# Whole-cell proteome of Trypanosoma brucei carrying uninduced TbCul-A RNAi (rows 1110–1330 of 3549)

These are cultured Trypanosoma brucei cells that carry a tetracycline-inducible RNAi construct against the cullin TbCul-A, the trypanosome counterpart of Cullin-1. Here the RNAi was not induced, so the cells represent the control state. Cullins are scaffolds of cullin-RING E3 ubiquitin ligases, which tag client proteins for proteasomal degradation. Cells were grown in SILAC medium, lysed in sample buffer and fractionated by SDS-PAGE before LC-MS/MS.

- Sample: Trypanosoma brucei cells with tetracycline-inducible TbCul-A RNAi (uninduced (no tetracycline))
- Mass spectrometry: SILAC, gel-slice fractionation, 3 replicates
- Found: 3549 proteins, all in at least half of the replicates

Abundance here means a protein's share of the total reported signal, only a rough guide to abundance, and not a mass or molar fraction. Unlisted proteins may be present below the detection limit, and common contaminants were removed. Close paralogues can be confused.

| Rank | Id | Name | Share (ppm) | Found in |
| --- | --- | --- | --- | --- |
| 1110 | Tb927.9.3400 | endo-beta-N-acetylglucosaminidase, putative | 71 | 3/3 |
| 1111 | Tb927.11.2860 | hypothetical protein, conserved | 71 | 3/3 |
| 1112 | Tb927.6.4710 | calmodulin, putative | 71 | 3/3 |
| 1113 | Tb927.4.660 | hypothetical protein, conserved | 71 | 3/3 |
| 1114 | Tb927.11.2740 | hypothetical protein, conserved | 70 | 3/3 |
| 1115 | Tb927.11.4500 | hypothetical protein, conserved | 70 | 3/3 |
| 1116 | Tb927.11.12540 | leucine-rich repeat protein (LRRP), putative | 70 | 3/3 |
| 1117 | Tb927.11.3660 | dynein light chain, putative,dynein Tctex1 family, putative | 69 | 3/3 |
| 1118 | Tb927.7.990 | chaperone protein DNAj, putative | 69 | 3/3 |
| 1119 | Tb927.3.1290 | cullin 4B, putative | 69 | 3/3 |
| 1120 | Tb927.8.6980 | hypothetical protein, conserved | 68 | 3/3 |
| 1121 | Tb927.10.5450 | nucleoplasmin-like protein (NLP) | 68 | 3/3 |
| 1122 | Tb927.10.8540 | chaperone protein DNAj, putative | 68 | 3/3 |
| 1123 | Tb927.7.6980 | hypothetical protein, conserved | 68 | 3/3 |
| 1124 | Tb927.6.1080 | glyoxalase II (glxII) | 68 | 3/3 |
| 1125 | Tb927.11.10800 | hypothetical protein, conserved | 68 | 3/3 |
| 1126 | Tb927.10.14240 | N-myristoyltransferase (NMT) | 68 | 3/3 |
| 1127 | Tb927.8.5290 | hypothetical protein, conserved | 68 | 3/3 |
| 1128 | Tb927.9.6230 | unspecified product (AK) | 68 | 3/3 |
| 1129 | Tb927.8.1560 | hypothetical protein, conserved | 67 | 3/3 |
| 1130 | Tb927.8.4820 | eukaryotic translation initation factor 4 gamma, putative | 67 | 3/3 |
| 1131 | Tb927.10.15360 | hypothetical protein, conserved | 67 | 3/3 |
| 1132 | Tb927.2.4130 | enoyl-CoA hydratase/Enoyl-CoA isomerase/3-hydroxyacyl-CoA dehydrogenase, putative | 67 | 3/3 |
| 1133 | Tb927.4.2380 | sarcoplasmic reticulum glycoprotein, putative | 67 | 3/3 |
| 1134 | Tb927.5.4350 | NUDIX hydrolase, putative | 67 | 3/3 |
| 1135 | Tb927.4.110 | retrotransposon hot spot protein (RHS, pseudogene), putative,retrotransposon hot spot protein 1 (RHS1), interrupted | 67 | 3/3 |
| 1136 | Tb927.8.1740 | hypothetical protein, conserved | 67 | 3/3 |
| 1137 | Tb927.6.1950 | hypothetical protein, conserved | 67 | 3/3 |
| 1138 | Tb927.7.1310 | hypothetical protein, conserved | 67 | 3/3 |
| 1139 | Tb927.11.14290 | vacuolar sorting protein, putative | 67 | 3/3 |
| 1140 | Tb927.11.15120 | hypothetical protein, conserved | 66 | 3/3 |
| 1141 | Tb927.6.2230 | RGG protein | 66 | 3/3 |
| 1142 | Tb927.2.2120 | protein kinase, putative,NIMA/Nek Serine/threonine-protein kinase family, putative | 66 | 3/3 |
| 1143 | Tb927.10.1420 | methionine aminopeptidase 2, putative,metallo- peptidase, Clan MG, Family M24 (MetAP2) | 66 | 3/3 |
| 1144 | Tb927.10.740 | structural maintenance of chromosome 4, putative (SMC4) | 66 | 3/3 |
| 1145 | Tb927.8.4640 | flagellar protofilament ribbon protein, putative | 66 | 3/3 |
| 1146 | Tb927.5.2770 | hypothetical protein, conserved | 66 | 3/3 |
| 1147 | Tb927.11.5510 | dynein light chain p28, axonemal, putative | 66 | 3/3 |
| 1148 | Tb927.10.14010 | hypothetical protein, conserved | 66 | 3/3 |
| 1149 | Tb927.8.3660 | protein transport protein SEC23 (SEC23.1) | 65 | 3/3 |
| 1150 | Tb927.2.5240 | PRP19-like protein, putative (TbPRP19) | 65 | 3/3 |
| 1151 | Tb927.7.2700 | NADH-cytochrome b5 reductase, putative (B5R) | 65 | 3/3 |
| 1152 | Tb927.6.850 | ccr4-not transcription complex subunit 2 | 65 | 3/3 |
| 1153 | Tb11.v5.0232 | hypothetical protein, conserved | 65 | 3/3 |
| 1154 | Tb927.11.2730 | UDP-galactose 4-epimerase (galE) | 65 | 3/3 |
| 1155 | Tb927.4.4910 | 3,2-trans-enoyl-CoA isomerase, mitochondrial precursor, putative | 65 | 3/3 |
| 1156 | Tb927.10.8830 | hypothetical protein, conserved | 65 | 3/3 |
| 1157 | Tb927.9.400 | variant surface glycoprotein (VSG, pseudogene), putative | 65 | 3/3 |
| 1158 | Tb927.11.6130 | S-phase kinase-associated protein, putative,Skp1 family protein, putative,Cyclin A/CDK2-associated protein,Cyclin A/CDK2- associated protein | 65 | 3/3 |
| 1159 | Tb927.10.7110 | inositol-3-phosphate synthase, putative | 65 | 3/3 |
| 1160 | Tb927.10.1210 | katanin, putative | 64 | 3/3 |
| 1161 | Tb927.11.2790 | hypothetical protein, conserved | 64 | 3/3 |
| 1162 | Tb927.11.15030 | small GTPase (X3) | 64 | 3/3 |
| 1163 | Tb927.10.6670 | dynein light chain, putative | 64 | 3/3 |
| 1164 | Tb927.7.3940 | mitochondrial carrier protein,adenine nucleotide mitochondrial translocator, putative (MCP16) | 64 | 3/3 |
| 1165 | Tb927.10.8030 | hypothetical protein, conserved | 64 | 3/3 |
| 1166 | Tb927.11.15020 | iron superoxide dismutase (TbSODB) | 64 | 3/3 |
| 1167 | Tb927.10.3170 | ABC transporter, putative | 64 | 3/3 |
| 1168 | Tb927.11.7820 | endonuclease/exonuclease/phosphatase, putative | 63 | 3/3 |
| 1169 | Tb927.7.3450 | I/6 autoantigen | 63 | 3/3 |
| 1170 | Tb927.11.15870 | hypothetical protein, conserved | 63 | 3/3 |
| 1171 | TB927.1.3110 | soluble N-ethylmaleimide sensitive factor (NSF) attachment protein, putative | 63 | 3/3 |
| 1172 | Tb927.10.3560 | arginine N-methyltransferase, putative | 63 | 3/3 |
| 1173 | Tb927.11.13300 | hypothetical protein, conserved | 63 | 3/3 |
| 1174 | Tb927.5.2290 | ATP-dependent RNA helicase, putative | 63 | 3/3 |
| 1175 | Tb927.7.210 | proline dehydrogenase | 63 | 3/3 |
| 1176 | Tb927.9.11940 | hypothetical protein, conserved | 63 | 3/3 |
| 1177 | Tb927.2.2970 | mitochondrial carrier protein (MCP13) | 63 | 3/3 |
| 1178 | XAC1 | PBP1-interacting protein XAC1 | 62 | 3/3 |
| 1179 | Tb927.10.7420 | bromodomain factor 2 protein, putative | 62 | 3/3 |
| 1180 | Tb927.3.980 | hypothetical protein, conserved | 62 | 3/3 |
| 1181 | Tb927.2.240 | retrotransposon hot spot protein 5 (RHS5), putative | 62 | 3/3 |
| 1182 | Tb927.11.4000 | hypothetical protein, conserved | 62 | 3/3 |
| 1183 | Tb927.8.1570 | hypothetical protein, conserved | 62 | 3/3 |
| 1184 | Tb927.8.3380 | electron transfer protein, putative | 62 | 2/3 |
| 1185 | Tb927.5.3120 | eukaryotic translation initiation factor 2 beta subunit, putative | 62 | 3/3 |
| 1186 | Tb927.9.3280 | acidocalcisomal exopolyphosphatase | 62 | 3/3 |
| 1187 | Tb927.11.8770 | ATP-dependent RNA helicase FAL1, putative | 61 | 3/3 |
| 1188 | Tb927.10.5790 | hypothetical protein, conserved | 61 | 3/3 |
| 1189 | Tb927.7.4390 | threonine synthase, putative | 61 | 3/3 |
| 1190 | Tb927.2.510 | retrotransposon hot spot protein 4 (RHS4), putative | 61 | 3/3 |
| 1191 | Tb927.11.9470 | ADP-ribosylation factor GTPase activating protein, putative | 61 | 3/3 |
| 1192 | Tb927.11.9440 | hypothetical protein, conserved | 61 | 3/3 |
| 1193 | Tb927.10.650 |  | 61 | 3/3 |
| 1194 | Tb927.2.5820 | hypothetical protein, conserved | 61 | 3/3 |
| 1195 | Tb927.8.7270 | hypothetical protein, conserved | 61 | 3/3 |
| 1196 | Tb927.11.510 | RNA-binding protein, UBP2 (UBP2) | 61 | 3/3 |
| 1197 | TB927.1.1500 | Uncharacterized protein | 61 | 3/3 |
| 1198 | Tb927.4.3400 | hypothetical protein, conserved | 61 | 3/3 |
| 1199 | Tb927.10.1230 | hypothetical protein, conserved | 60 | 3/3 |
| 1200 | Tb927.10.2620 | hypothetical protein, conserved | 60 | 3/3 |
| 1201 | Tb927.9.3820 | syntaxin, putative | 60 | 3/3 |
| 1202 | Tb927.4.4040 | hypothetical protein, conserved | 60 | 3/3 |
| 1203 | Tb927.7.6460 | FG-GAP repeat protein, putative,intergrin alpha chain protein, putative | 60 | 3/3 |
| 1204 | Tb927.8.3950 | hypothetical protein, conserved | 60 | 3/3 |
| 1205 | Tb927.11.15230 | cytosolic coat protein, putative | 60 | 3/3 |
| 1206 | Tb927.5.2790 | mitochondrial DNA polymerase beta-PAK (Pol beta-PAK) | 60 | 3/3 |
| 1207 | Tb927.11.800 | hypothetical protein, conserved | 60 | 3/3 |
| 1208 | Tb927.5.3830 | Dihydroorotate dehydrogenase (fumarate) | 60 | 3/3 |
| 1209 | Tb927.9.1780 | sec1 family transport protein, putative (SLY1) | 60 | 3/3 |
| 1210 | Tb927.7.1120 | trypanothione/tryparedoxin dependent peroxidase 1, cytosolic,glutathione peroxidase-like protein 1 (TDPX1) | 60 | 3/3 |
| 1211 | Tb927.9.15000 | hypothetical protein, conserved | 60 | 3/3 |
| 1212 | Tb927.8.7040 | hypothetical protein, conserved | 59 | 3/3 |
| 1213 | Tb927.10.4690 | dynein light chain, putative | 59 | 3/3 |
| 1214 | Tb927.11.370 | repressor activator protein 1 (RAP1) | 59 | 3/3 |
| 1215 | Tb927.8.8280 | hypothetical protein, conserved | 59 | 3/3 |
| 1216 | Tb927.6.5030 | leucine-rich repeat protein (LRRP), putative | 59 | 3/3 |
| 1217 | Tb927.11.1070 | glycosomal transporter (GAT3), putative (gat3) | 59 | 3/3 |
| 1218 | Tb927.7.7330 | hypothetical protein, conserved | 58 | 3/3 |
| 1219 | Tb927.5.3390 | ADG1, pseudogene | 58 | 3/3 |
| 1220 | Tb927.4.1740 | hypothetical protein, conserved | 58 | 3/3 |
| 1221 | Tb927.9.7080 | hypothetical protein, conserved | 58 | 3/3 |
| 1222 | Tb927.11.1370 | glutaredoxin, putative | 58 | 3/3 |
| 1223 | Tb927.7.1100 | hypothetical protein, conserved | 58 | 3/3 |
| 1224 | Tb927.10.970 | hypothetical protein, conserved | 58 | 3/3 |
| 1225 | Tb927.10.14570 | hypothetical protein, conserved | 58 | 3/3 |
| 1226 | Tb927.11.5230 | hypothetical protein, conserved | 58 | 3/3 |
| 1227 | Tb927.9.4080 | hypothetical protein, conserved | 57 | 3/3 |
| 1228 | Tb927.11.16160 | ATP binding protein-like protein | 57 | 3/3 |
| 1229 | Tb927.11.11380 | hypothetical protein, conserved | 57 | 3/3 |
| 1230 | Tb927.7.2950 | hypothetical protein, conserved | 57 | 3/3 |
| 1231 | Tb927.9.6130 | calmodulin, putative | 57 | 3/3 |
| 1232 | Tb927.11.4880 | hypothetical protein, conserved | 57 | 3/3 |
| 1233 | Tb927.8.3550 | mitogen-activated protein kinase 3, putative | 57 | 3/3 |
| 1234 | Tb927.7.1420 | hypothetical protein, conserved | 57 | 3/3 |
| 1235 | Tb927.5.1230 | hypothetical protein, conserved | 57 | 3/3 |
| 1236 | Tb927.5.2700 | otubain, putative,otubain cysteine peptidase, Clan CA, family C65, putative | 56 | 3/3 |
| 1237 | Tb927.8.2250 | hypothetical protein, conserved | 56 | 3/3 |
| 1238 | Tb927.10.2290 | chaperone protein DNAj, putative | 56 | 3/3 |
| 1239 | Tb927.2.5810 | hypothetical protein, conserved | 56 | 3/3 |
| 1240 | Tb927.11.16480 | enoyl-CoA hydratase/isomerase family protein, putative | 56 | 3/3 |
| 1241 | Tb927.11.13670 | hypothetical protein, conserved | 56 | 3/3 |
| 1242 | Tb927.11.810 | hypothetical protein, conserved | 56 | 3/3 |
| 1243 | Tb927.3.2950 | ribonuclease inhibitor- like protein | 56 | 3/3 |
| 1244 | Tb927.9.9660 | hypothetical protein, conserved | 56 | 3/3 |
| 1245 | Tb927.2.830 | retrotransposon hot spot protein (RHS, pseudogene), putative,retrotransposon hot spot protein 1 (RHS1), interrupted | 56 | 3/3 |
| 1246 | Tb927.8.6920 | hypothetical protein, conserved | 56 | 3/3 |
| 1247 | Tb927.11.5380 | hypothetical protein, conserved | 56 | 3/3 |
| 1248 | Tb927.11.12230 | heat shock protein HslVU, ATPase subunit HslU, putative,ATP-dependent hsl protease ATP-binding subunit hslU, putative | 56 | 3/3 |
| 1249 | Tb927.10.5230 | ADP-ribosylation factor, putative | 55 | 3/3 |
| 1250 | Tb927.11.6250 | hypothetical protein, conserved | 55 | 3/3 |
| 1251 | Tb927.9.6170 | arginine kinase (AK) | 55 | 3/3 |
| 1252 | Tb927.9.7180 | adenosine monophosphate deaminase, putative,AMP deaminase, putative | 55 | 3/3 |
| 1253 | Tb927.2.3320 | 65 kDa invariant surface glycoprotein | 55 | 3/3 |
| 1254 | Tb927.11.15730 | hypothetical protein, conserved | 55 | 3/3 |
| 1255 | CFAP44 | Cilia- and flagella-associated protein 44 | 55 | 3/3 |
| 1256 | Tb927.2.4090 | hypothetical protein, conserved | 55 | 3/3 |
| 1257 | Tb927.10.3570 |  | 55 | 3/3 |
| 1258 | CFAP43 | Cilia- and flagella-associated protein 43 | 55 | 3/3 |
| 1259 | Tb927.5.3900 | hypothetical protein, conserved | 55 | 3/3 |
| 1260 | Tb927.5.4150 | hypothetical protein, conserved | 54 | 3/3 |
| 1261 | Tb927.5.2960 | phosphoribosylpyrophosphate synthetase, putative (PRS) | 54 | 3/3 |
| 1262 | Tb927.11.15970 | hypothetical protein, conserved | 54 | 3/3 |
| 1263 | Tb927.10.6440 | phosphomannomutase, putative | 54 | 3/3 |
| 1264 | Tb927.2.4850 | hypothetical protein, conserved | 54 | 3/3 |
| 1265 | Tb927.9.4200 | fatty acyl CoA synthetase 2 (ACS2) | 54 | 3/3 |
| 1266 | Tb927.11.11140 | hypothetical protein | 53 | 3/3 |
| 1267 | Tb927.3.4190 | endosomal integral membrane protein, putative | 53 | 3/3 |
| 1268 | Tb927.11.5840 | Protein translation factor SUI1 homolog, putative | 53 | 3/3 |
| 1269 | Tb927.10.4000 | methylglutaconyl-CoA hydratase, mitochondrial precursor, putative | 53 | 3/3 |
| 1270 | Tb927.7.4070 | calpain-like cysteine peptidase, putative,cysteine peptidase, Clan CA, family C2, putative | 53 | 3/3 |
| 1271 | Tb927.10.5430 | hypothetical protein, conserved | 53 | 3/3 |
| 1272 | Tb927.9.12730 | chaperone protein DNAj, putative | 53 | 3/3 |
| 1273 | Tb927.8.3470 | hypothetical protein, conserved | 53 | 3/3 |
| 1274 | Tb10.v4.0168 | variant surface glycoprotein (VSG, pseudogene), putative,chrX additional, unordered contig,variant surface glycoprotein (VSG), frameshifted pseudogene | 53 | 3/3 |
| 1275 | Tb927.8.8120 | hypothetical protein, conserved | 52 | 3/3 |
| 1276 | Tb927.8.730 | nucleolar RNA-binding protein, putative | 52 | 3/3 |
| 1277 | Tb927.10.13960 | flagellar protein PF20 | 52 | 3/3 |
| 1278 | Tb927.6.1650 | single strand-specific nuclease, putative | 52 | 3/3 |
| 1279 | Tb927.8.1710 | protein phosphatase 2A, regulatory subunit B, putative,phosphotyrosyl phosphate activator protein, putative | 52 | 3/3 |
| 1280 | Tb927.11.11080 | Nucleoporin (TbNup149) | 52 | 3/3 |
| 1281 | Tb927.11.15430 | U5 small nuclear ribonucleoprotein component, putative,U5 snrnp-specific protein, putative | 52 | 3/3 |
| 1282 | Tb927.10.7020 | acid phosphatase, putative | 52 | 3/3 |
| 1283 | Tb927.10.2470 | hypothetical protein, conserved | 52 | 3/3 |
| 1284 | Tb927.2.5150 | TPR-repeat protein, putative | 52 | 3/3 |
| 1285 | Tb927.7.5560 | glucosamine-fructose-6-phosphate aminotransferase, putative | 52 | 3/3 |
| 1286 | Tb927.7.3420 | peptidyl-prolyl cis-trans isomerase, putative (PPIase) | 52 | 3/3 |
| 1287 | Tb927.9.5410 | hypothetical protein, conserved | 52 | 3/3 |
| 1288 | Tb927.8.2210 | pteridine reductase (PTR1) | 52 | 3/3 |
| 1289 | Tb927.8.690 | peptidyl-prolyl cis-trans isomerase/rotamase, putative,PPIase, putative (PIN1) | 52 | 3/3 |
| 1290 | Tb927.4.2880 | Nucleoporin (TbNup225) | 51 | 3/3 |
| 1291 | Tb11.v5.0480 | DNA-directed RNA polymerase, alpha subunit, putative | 51 | 3/3 |
| 1292 | Tb927.10.7630 | transportin2- like protein | 51 | 3/3 |
| 1293 | Tb927.10.1970 | hypothetical protein, conserved | 51 | 3/3 |
| 1294 | Tb927.6.840 | hypothetical protein, conserved | 51 | 3/3 |
| 1295 | Tb927.4.1890 | hypothetical protein, conserved | 51 | 3/3 |
| 1296 | Tb927.9.12820 | dynein light chain, putative | 51 | 3/3 |
| 1297 | Tb927.6.5010 | hypothetical protein, conserved | 50 | 3/3 |
| 1298 | Tb927.8.2290 | hypothetical protein, conserved | 50 | 3/3 |
| 1299 | Tb927.3.3830 | hypothetical protein, conserved | 50 | 3/3 |
| 1300 | Tb927.2.4520 | hypothetical protein, conserved | 50 | 3/3 |
| 1301 | Tb927.11.3970 | hypothetical protein, conserved | 50 | 3/3 |
| 1302 | Tb927.3.4270 | hypothetical protein, conserved | 50 | 3/3 |
| 1303 | Tb927.10.15660 | hypothetical protein, conserved | 50 | 3/3 |
| 1304 | Tb927.11.8120 | protein transport protein SEC13, putative | 50 | 3/3 |
| 1305 | Tb927.10.4850 | hypothetical protein, conserved | 50 | 3/3 |
| 1306 | Tb927.11.16890 | hypothetical protein, conserved | 50 | 3/3 |
| 1307 | Tb927.11.4800 | clathrin coat assembly protein, putative | 50 | 3/3 |
| 1308 | Tb11.1400 | translation initiation factor eIF2B delta subunit, putative,eIF-2B GDP-GTP exchange factor,guanine nucleotide exchange factor subunit GCD2 | 50 | 3/3 |
| 1309 | Tb927.9.9870 | MCAK-like kinesin, putative | 50 | 3/3 |
| 1310 | Tb927.11.14220 | hypothetical protein, conserved | 49 | 3/3 |
| 1311 | Tb927.9.4040 | nicotinamidase, putative (PNC1) | 49 | 3/3 |
| 1312 | Tb927.4.1610 | hypothetical protein, conserved | 49 | 3/3 |
| 1313 | Tb927.1.240 | retrotransposon hot spot protein (RHS, pseudogene), putative | 49 | 3/3 |
| 1314 | Tb927.8.1590 | ubiquitin-protein ligase, putative (upl3) | 49 | 3/3 |
| 1315 | Tb927.8.6450 | inhibitor of cysteine peptidase (ICP) | 49 | 3/3 |
| 1316 | Tb927.6.5080 | hypothetical protein, conserved | 49 | 3/3 |
| 1317 | Tb927.10.1890 | calpain, putative,cysteine peptidase, Clan CA, family C2, putative | 49 | 3/3 |
| 1318 | Tb927.11.1620 | hypothetical protein, conserved | 49 | 3/3 |
| 1319 | Tb927.2.4050 | hypothetical protein, conserved | 49 | 3/3 |
| 1320 | Tb927.8.740 | nucleolar RNA-binding protein (Nopp44/46) | 49 | 3/3 |
| 1321 | Tb927.11.10990 | translation initiation factor 2 subunit, putative | 48 | 3/3 |
| 1322 | Tb927.10.12130 | hypothetical protein, conserved | 48 | 3/3 |
| 1323 | Tb927.9.13610 | helicase, putative | 48 | 3/3 |
| 1324 | Tb927.11.2280 | hypothetical protein, conserved | 48 | 3/3 |
| 1325 | Tb927.5.1430 | 64 kDa invariant surface glycoprotein (ISG64) | 48 | 3/3 |
| 1326 | Tb927.11.5050 | fumarate hydratase, class I (FHm) | 48 | 3/3 |
| 1327 | TB927.1.4180 | leucine-rich repeat protein (LRRP), putative | 48 | 3/3 |
| 1328 | Tb927.7.3920 | hypothetical protein, conserved | 48 | 3/3 |
| 1329 | Tb927.1.720 | phosphoglycerate kinase (PGKA) | 48 | 3/3 |
| 1330 | Tb927.7.5160 | deoxyuridine triphosphatase, putative,dUTP diphosphatase | 48 | 3/3 |